Title: LOC398139 Aconitate hydratase, mitochondrial in Xenopus laevis

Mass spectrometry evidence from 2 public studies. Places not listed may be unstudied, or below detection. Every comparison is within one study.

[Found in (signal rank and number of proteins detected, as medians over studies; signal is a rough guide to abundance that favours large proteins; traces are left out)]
* animal cap blastomeres	no. 32 of 740 (1 study)
* D11 blastomere	no. 97 of 430 (1 study)

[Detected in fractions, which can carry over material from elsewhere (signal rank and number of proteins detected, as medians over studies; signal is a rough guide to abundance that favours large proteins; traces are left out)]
* D11 blastomere, aspirated subcellular portion	no. 31 of 1200 (1 study)